Hoxd8, Homeobox protein Hox-D8, Mus musculus

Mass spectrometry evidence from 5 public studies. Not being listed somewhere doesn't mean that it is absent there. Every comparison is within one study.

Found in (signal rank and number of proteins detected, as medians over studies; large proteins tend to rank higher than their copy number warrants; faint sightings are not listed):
* urine  #880 of 2000 (1 study)
* kidney  #3600 of 8200 (3 studies, 3000 to 6000)
* glomerulus  #3700 of 6300 (1 study)